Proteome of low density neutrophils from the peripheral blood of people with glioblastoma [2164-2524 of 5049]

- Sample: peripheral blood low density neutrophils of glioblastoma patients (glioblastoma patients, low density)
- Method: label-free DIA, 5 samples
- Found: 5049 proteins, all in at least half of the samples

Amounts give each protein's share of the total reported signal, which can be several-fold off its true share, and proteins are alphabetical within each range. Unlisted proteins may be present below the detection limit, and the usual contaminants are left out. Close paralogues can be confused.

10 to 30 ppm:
gene	description
A1BG	Alpha-1B-glycoprotein
ABHD10	Palmitoyl-protein thioesterase ABHD10, mitochondrial
ACAD8	Isobutyryl-CoA dehydrogenase, mitochondrial
ACBD3	Golgi resident protein GCP60
ACSL5	Long-chain-fatty-acid--CoA ligase 5
ACSS1	Acetyl-coenzyme A synthetase 2-like, mitochondrial
ACTR10	Actin-related protein 10
ADAP1	Arf-GAP with dual PH domain-containing protein 1
ADGRE2	Adhesion G protein-coupled receptor E2
ADGRE3	Adhesion G protein-coupled receptor E3
AFG3L2	Mitochondrial inner membrane m-AAA protease component AFG3L2
AGK	Acylglycerol kinase, mitochondrial
AGPAT2	1-acyl-sn-glycerol-3-phosphate acyltransferase beta
ALG5	Dolichyl-phosphate beta-glucosyltransferase
AMDHD2	N-acetylglucosamine-6-phosphate deacetylase
ANXA2	Annexin A2
AP3S1	AP-3 complex subunit sigma-1
AQR	RNA helicase aquarius
ARHGAP17	Rho GTPase-activating protein 17
ARHGAP18	Rho GTPase-activating protein 18
ARHGAP26	Rho GTPase-activating protein 26
ARID1A	AT-rich interactive domain-containing protein 1A
ARID3A	AT-rich interactive domain-containing protein 3A
ARRB1	Beta-arrestin-1
ARSB	Arylsulfatase B
ASH2L	Set1/Ash2 histone methyltransferase complex subunit ASH2
ASMTL	Probable bifunctional dTTP/UTP pyrophosphatase/methyltransferase protein
ATP5MK	ATP synthase F(0) complex subunit k, mitochondrial
BCL7C	B-cell CLL/lymphoma 7 protein family member C
BIRC6	Dual E2 ubiquitin-conjugating enzyme/E3 ubiquitin-protein ligase BIRC6
BUD31	Protein BUD31 homolog
BZW2	eIF5-mimic protein 1
C11orf68	UPF0696 protein C11orf68
CA2	Carbonic anhydrase 2
CALU	Calumenin
CANT1	Soluble calcium-activated nucleotidase 1
CAPN2	Calpain-2 catalytic subunit
CARD8	Caspase recruitment domain-containing protein 8
CBX1	Chromobox protein homolog 1
CBX5	Chromobox protein homolog 5
CCDC47	PAT complex subunit CCDC47
CD58	Lymphocyte function-associated antigen 3
CD74	HLA class II histocompatibility antigen gamma chain
CD82	CD82 antigen
CDK2	Cyclin-dependent kinase 2
CDK5	Cyclin-dependent kinase 5
CEBPE	CCAAT/enhancer-binding protein epsilon
CHMP6	Charged multivesicular body protein 6
CHORDC1	Cysteine and histidine-rich domain-containing protein 1
CIB1	Calcium and integrin-binding protein 1
CLASP2	CLIP-associating protein 2
CPSF3	Cleavage and polyadenylation specificity factor subunit 3
CREBBP	CREB-binding protein
CRYZL1	Quinone oxidoreductase-like protein 1
CSNK2A2	Casein kinase II subunit alpha'
CSNK2B	Casein kinase II subunit beta
CST7	Cystatin-F
CSTF1	Cleavage stimulation factor subunit 1
CTBP2	C-terminal-binding protein 2
CYLD	Ubiquitin carboxyl-terminal hydrolase CYLD
CYSTM1	Cysteine-rich and transmembrane domain-containing protein 1
CYTH4	Cytohesin-4
DAD1	Dolichyl-diphosphooligosaccharide--protein glycosyltransferase subunit DAD1
DCUN1D1	DCN1-like protein 1
DDAH2	Putative hydrolase DDAH2
DDX41	Probable ATP-dependent RNA helicase DDX41
DDX60	Probable ATP-dependent RNA helicase DDX60
DENND4B	DENN domain-containing protein 4B
DHRS1	Dehydrogenase/reductase SDR family member 1
DLGAP4	Disks large-associated protein 4
DNAJC7	DnaJ homolog subfamily C member 7
DNASE1L1	Deoxyribonuclease-1-like 1
DOK1	Docking protein 1
DRAP1	Dr1-associated corepressor
DRG2	Developmentally-regulated GTP-binding protein 2
DYRK1A	Dual specificity tyrosine-phosphorylation-regulated kinase 1A
ECH1	Delta(3,5)-Delta(2,4)-dienoyl-CoA isomerase, mitochondrial
EHBP1L1	EH domain-binding protein 1-like protein 1
EHHADH	Peroxisomal bifunctional enzyme
EIF2A	Eukaryotic translation initiation factor 2A
EIF2B1	Translation initiation factor eIF2B subunit alpha
EIF3J	Eukaryotic translation initiation factor 3 subunit J
EIF3K	Eukaryotic translation initiation factor 3 subunit K
EIF4A2	Eukaryotic initiation factor 4A-II
EIPR1	EARP and GARP complex-interacting protein 1
ELP1	Elongator complex protein 1
EMB	Embigin
EMC1	ER membrane protein complex subunit 1
EMC2	ER membrane protein complex subunit 2
ERAP2	Endoplasmic reticulum aminopeptidase 2
ERBIN	Erbin
EXOSC8	Exosome complex component RRP43
FAF1	FAS-associated factor 1
FAU	Ubiquitin-like FUBI-ribosomal protein eS30 fusion protein
FBXO22	F-box only protein 22
FBXO6	F-box only protein 6
FCSK	L-fucose kinase
FGFR1OP2	FGFR1 oncogene partner 2
FHL3	Four and a half LIM domains protein 3
FPGT	Fucose-1-phosphate guanylyltransferase
G3BP1	Ras GTPase-activating protein-binding protein 1
GABPA	GA-binding protein alpha chain
GALNT7	N-acetylgalactosaminyltransferase 7
GALT	Galactose-1-phosphate uridylyltransferase
GCHFR	GTP cyclohydrolase 1 feedback regulatory protein
GDAP2	Ganglioside-induced differentiation-associated protein 2
GGA1	ADP-ribosylation factor-binding protein GGA1
GHDC	GH3 domain-containing protein
GHITM	Growth hormone-inducible transmembrane protein
GLIPR1	Glioma pathogenesis-related protein 1
GLUL	Glutamine synthetase
GOLGA3	Golgin subfamily A member 3
GPAT3	Glycerol-3-phosphate acyltransferase 3
GTF2I	General transcription factor II-I
H1-2	Histone H1.2
HBG1	Hemoglobin subunit gamma-1
HBS1L	HBS1-like protein
HDAC6	Protein deacetylase HDAC6
HIDE1	Protein HIDE1
HIP1R	Huntingtin-interacting protein 1-related protein
HTATSF1	17S U2 SnRNP complex component HTATSF1
IAH1	Isoamyl acetate-hydrolyzing esterase 1 homolog
IDUA	Alpha-L-iduronidase
IGHA1	Immunoglobulin heavy constant alpha 1
IGHG3	Immunoglobulin heavy constant gamma 3
IGLC2/IGLC3	Immunoglobulin lambda constant 2
IL18R1	Interleukin-18 receptor 1
IL1R2	Interleukin-1 receptor type 2
IL1RN	Interleukin-1 receptor antagonist protein
INPP4A	Inositol polyphosphate-4-phosphatase type I A
INPPL1	Phosphatidylinositol 3,4,5-trisphosphate 5-phosphatase 2
IQSEC1	IQ motif and SEC7 domain-containing protein 1
ISOC1	Isochorismatase domain-containing protein 1
ITCH	E3 ubiquitin-protein ligase Itchy homolog
ITGB1	Integrin beta-1
ITPK1	Inositol-tetrakisphosphate 1-kinase
IVD	Isovaleryl-CoA dehydrogenase, mitochondrial
IVNS1ABP	Influenza virus NS1A-binding protein
JPT1	Jupiter microtubule associated homolog 1
KIF2A	Kinesin-like protein KIF2A
KPNA3	Importin subunit alpha-4
KPNA4	Importin subunit alpha-3
KPNA6	Importin subunit alpha-7
LAMTOR4	Ragulator complex protein LAMTOR4
LCLAT1	Lysocardiolipin acyltransferase 1
LEMD3	Inner nuclear membrane protein Man1
LETM1	Mitochondrial proton/calcium exchanger protein
LILRA2	Leukocyte immunoglobulin-like receptor subfamily A member 2
LPCAT1	Lysophosphatidylcholine acyltransferase 1
LRRC57	Leucine-rich repeat-containing protein 57
LRRC59	Leucine-rich repeat-containing protein 59
LRRK1	Leucine-rich repeat serine/threonine-protein kinase 1
LSM7	U6 snRNA-associated Sm-like protein LSm7
LST1	Leukocyte-specific transcript 1 protein
LUC7L3	Luc7-like protein 3
LXN	Latexin
MAGT1	Dolichyl-diphosphooligosaccharide--protein glycosyltransferase subunit MAGT1
MAP3K2	Mitogen-activated protein kinase kinase kinase 2
MAPK9	Mitogen-activated protein kinase 9
MBOAT1	Membrane-bound glycerophospholipid O-acyltransferase 1
MCMBP	Mini-chromosome maintenance complex-binding protein
MGAT1	Alpha-1,3-mannosyl-glycoprotein 2-beta-N-acetylglucosaminyltransferase
MICU2	Calcium uptake protein 2, mitochondrial
MPG	DNA-3-methyladenine glycosylase
MPI	Mannose-6-phosphate isomerase
MPP7	MAGUK p55 subfamily member 7
MRI1	Methylthioribose-1-phosphate isomerase
MSH3	DNA mismatch repair protein Msh3
MTARC1	Mitochondrial amidoxime-reducing component 1
MTCH2	Mitochondrial carrier homolog 2
MTDH	Protein LYRIC
MTMR6	Phosphatidylinositol-3,5-bisphosphate 3-phosphatase MTMR6
MTPN	Myotrophin
MTREX	Exosome RNA helicase MTR4
MYH14	Myosin-14
N4BP1	NEDD4-binding protein 1
NAA16	N-alpha-acetyltransferase 16, NatA auxiliary subunit
NAGA	Alpha-N-acetylgalactosaminidase
NAPG	Gamma-soluble NSF attachment protein
NBAS	NBAS subunit of NRZ tethering complex
NDRG1	Protein NDRG1
NDUFA11	NADH dehydrogenase [ubiquinone] 1 alpha subcomplex subunit 11
NDUFA13	NADH dehydrogenase [ubiquinone] 1 alpha subcomplex subunit 13
NDUFB10	NADH dehydrogenase [ubiquinone] 1 beta subcomplex subunit 10
NDUFS3	NADH dehydrogenase [ubiquinone] iron-sulfur protein 3, mitochondrial
NDUFS5	NADH dehydrogenase [ubiquinone] iron-sulfur protein 5
NDUFV3	NADH dehydrogenase [ubiquinone] flavoprotein 3, mitochondrial
NECAP1	Adaptin ear-binding coat-associated protein 1
NEDD9	Enhancer of filamentation 1
NFE2	Transcription factor NF-E2 45 kDa subunit
NHLRC3	NHL repeat-containing protein 3
NHP2	H/ACA ribonucleoprotein complex subunit 2
NIF3L1	NIF3-like protein 1
NIPSNAP2	Protein NipSnap homolog 2
NLRX1	NLR family member X1
NMNAT1	Nicotinamide/nicotinic acid mononucleotide adenylyltransferase 1
NRBP1	Nuclear receptor-binding protein
NT5DC1	5'-nucleotidase domain-containing protein 1
NUDT4	Diphosphoinositol polyphosphate phosphohydrolase 2
NUP153	Nuclear pore complex protein Nup153
NUP88	Nuclear pore complex protein Nup88
OAS3	2'-5'-oligoadenylate synthase 3
OSBPL11	Oxysterol-binding protein-related protein 11
OSBPL1A	Oxysterol-binding protein-related protein 1
OSBPL2	Oxysterol-binding protein-related protein 2
OSBPL9	Oxysterol-binding protein-related protein 9
OSGEP	tRNA N6-adenosine threonylcarbamoyltransferase
OXCT1	Succinyl-CoA:3-ketoacid coenzyme A transferase 1, mitochondrial
OXR1	Oxidation resistance protein 1
P2RX1	P2X purinoceptor 1
PCTP	Phosphatidylcholine transfer protein
PCYOX1L	Prenylcysteine oxidase 1-like
PDAP1	28 kDa heat- and acid-stable phosphoprotein
PEAK3	Protein PEAK3
PEX11B	Peroxisomal membrane protein 11B
PFDN6	Prefoldin subunit 6
PFKP	ATP-dependent 6-phosphofructokinase, platelet type
PGRMC1	Membrane-associated progesterone receptor component 1
PGRMC2	Membrane-associated progesterone receptor component 2
PHGDH	D-3-phosphoglycerate dehydrogenase
PIK3R4	Phosphoinositide 3-kinase regulatory subunit 4
PIN1	Peptidyl-prolyl cis-trans isomerase NIMA-interacting 1
PIN4	Peptidyl-prolyl cis-trans isomerase NIMA-interacting 4
PIP4K2B	Phosphatidylinositol 5-phosphate 4-kinase type-2 beta
PLCD1	1-phosphatidylinositol 4,5-bisphosphate phosphodiesterase delta-1
PLEKHF2	Pleckstrin homology domain-containing family F member 2
PLRG1	Pleiotropic regulator 1
PNKP	Bifunctional polynucleotide phosphatase/kinase
POFUT1	GDP-fucose protein O-fucosyltransferase 1
POGZ	Pogo transposable element with ZNF domain
PPFIA1	Liprin-alpha-1
PPIF	Peptidyl-prolyl cis-trans isomerase F, mitochondrial
PPIL1	Peptidyl-prolyl cis-trans isomerase-like 1
PPIL3	Peptidyl-prolyl cis-trans isomerase-like 3
PPP2R5C	Serine/threonine-protein phosphatase 2A 56 kDa regulatory subunit gamma isoform
PRDX4	Peroxiredoxin-4
PRKD2	Serine/threonine-protein kinase D2
PRMT1	Protein arginine N-methyltransferase 1
PRPF3	U4/U6 small nuclear ribonucleoprotein Prp3
PRPF31	U4/U6 small nuclear ribonucleoprotein Prp31
PRPF38A	Pre-mRNA-splicing factor 38A
PRPF38B	Pre-mRNA-splicing factor 38B
PRUNE2	Protein prune homolog 2
PSMB10	Proteasome subunit beta type-10
PSMB5	Proteasome subunit beta type-5
PSMD14	26S proteasome non-ATPase regulatory subunit 14
PSME4	Proteasome activator complex subunit 4
PTDSS1	Phosphatidylserine synthase 1
PYM1	Partner of Y14 and mago
QNG1	Queuosine 5'-phosphate N-glycosylase/hydrolase
RAF1	RAF proto-oncogene serine/threonine-protein kinase
RALA	Ras-related protein Ral-A
RALBP1	RalA-binding protein 1
RBM12B	RNA-binding protein 12B
RBP7	Retinoid-binding protein 7
REPS2	RalBP1-associated Eps domain-containing protein 2
RFC4	Replication factor C subunit 4
RFC5	Replication factor C subunit 5
RFXAP	Regulatory factor X-associated protein
RHOT1	Mitochondrial Rho GTPase 1
RMC1	Regulator of MON1-CCZ1 complex
RNF31	E3 ubiquitin-protein ligase RNF31
RPA2	Replication protein A 32 kDa subunit
RPL19	Large ribosomal subunit protein eL19
RPS26	Small ribosomal subunit protein eS26
RPS6KA2	Ribosomal protein S6 kinase alpha-2
RPS6KA5	Ribosomal protein S6 kinase alpha-5
SAE1	SUMO-activating enzyme subunit 1
SAFB2	Scaffold attachment factor B2
SAMD9L	Sterile alpha motif domain-containing protein 9-like
SAMSN1	SAM domain-containing protein SAMSN-1
SCFD1	Sec1 family domain-containing protein 1
SDF2L1	Stromal cell-derived factor 2-like protein 1
SEC62	Translocation protein SEC62
SLC17A5	Sialin
SLC25A4	ADP/ATP translocase 1
SLC25A40	Mitochondrial glutathione transporter SLC25A40
SLC30A7	Zinc transporter 7
SLC39A11	Zinc transporter ZIP11
SLMAP	Sarcolemmal membrane-associated protein
SLPI	Antileukoproteinase
SMC4	Structural maintenance of chromosomes protein 4
SMC5	Structural maintenance of chromosomes protein 5
SNAP23	Synaptosomal-associated protein 23
SNRPB2	U2 small nuclear ribonucleoprotein B''
SP100	Nuclear autoantigen Sp-100
SPAST	Spastin
SPCS1	Signal peptidase complex subunit 1
SPN	Leukosialin
SPNS1	Protein spinster homolog 1
SPTLC1	Serine palmitoyltransferase 1
SPTLC2	Serine palmitoyltransferase 2
SRA1	Steroid receptor RNA activator 1
SRPK1	SRSF protein kinase 1
SRPRA	Signal recognition particle receptor subunit alpha
SRSF10	Serine/arginine-rich splicing factor 10
STAG1	Cohesin subunit SA-1
STOML2	Stomatin-like protein 2, mitochondrial
STX11	Syntaxin-11
SYTL5	Synaptotagmin-like protein 5
TACC3	Transforming acidic coiled-coil-containing protein 3
TAP2	Antigen peptide transporter 2
TBC1D2	TBC1 domain family member 2A
TBCD	Tubulin-specific chaperone D
TBCK	TBC domain-containing protein kinase-like protein
TBL1XR1	F-box-like/WD repeat-containing protein TBL1XR1
TBL2	Transducin beta-like protein 2
TCEA1	Transcription elongation factor A protein 1
TDRD7	Tudor domain-containing protein 7
TERF2IP	Telomeric repeat-binding factor 2-interacting protein 1
TGFBRAP1	Transforming growth factor-beta receptor-associated protein 1
TIMP1	Metalloproteinase inhibitor 1
TM9SF4	Transmembrane 9 superfamily member 4
TMBIM1	Protein lifeguard 3
TMC8	Transmembrane channel-like protein 8
TMCC3	Transmembrane and coiled-coil domain protein 3
TMED8	Protein TMED8
TMEM167A	Protein kish-A
TMEM192	Transmembrane protein 192
TNFAIP6	Tumor necrosis factor-inducible gene 6 protein
TNIP1	TNFAIP3-interacting protein 1
TP53I11	Tumor protein p53-inducible protein 11
TRABD	TraB domain-containing protein
TRAF2	TNF receptor-associated factor 2
TRAF3IP3	TRAF3-interacting JNK-activating modulator
TRAPPC1	Trafficking protein particle complex subunit 1
TRAPPC10	Trafficking protein particle complex subunit 10
TRAPPC5	Trafficking protein particle complex subunit 5
TRAPPC8	Trafficking protein particle complex subunit 8
TRIM22	E3 ubiquitin-protein ligase TRIM22
TRIP11	Thyroid receptor-interacting protein 11
TRPM2	Transient receptor potential cation channel subfamily M member 2
TTPAL	Alpha-tocopherol transfer protein-like
TUBA1C	Tubulin alpha-1C chain
TUBAL3	Tubulin alpha chain-like 3
TUT7	Terminal uridylyltransferase 7
TXNDC12	Thioredoxin domain-containing protein 12
TXNRD2	Thioredoxin reductase 2, mitochondrial
U2AF1	Splicing factor U2AF 35 kDa subunit
UBE2D1	Ubiquitin-conjugating enzyme E2 D1
UBE2V2	Ubiquitin-conjugating enzyme E2 variant 2
UBE2Z	Ubiquitin-conjugating enzyme E2 Z
UBTF	Nucleolar transcription factor 1
UBXN1	UBX domain-containing protein 1
UFC1	Ubiquitin-fold modifier-conjugating enzyme 1
UMPS	Uridine 5'-monophosphate synthase
UQCRQ	Cytochrome b-c1 complex subunit 8
VPS37B	Vacuolar protein sorting-associated protein 37B
VPS51	Vacuolar protein sorting-associated protein 51 homolog
VPS53	Vacuolar protein sorting-associated protein 53 homolog
VPS8	Vacuolar protein sorting-associated protein 8 homolog
WASF2	Actin-binding protein WASF2
WASH3P/WASH2P	Putative WAS protein family homolog 3
WDFY3	WD repeat and FYVE domain-containing protein 3
WDR26	WD repeat-containing protein 26
WDR82	WD repeat-containing protein 82
XAB2	Pre-mRNA-splicing factor SYF1
XRN1	5'-3' exoribonuclease 1
ZFYVE16	Zinc finger FYVE domain-containing protein 16
ZNF207	BUB3-interacting and GLEBS motif-containing protein ZNF207
ZNF512	Zinc finger protein 512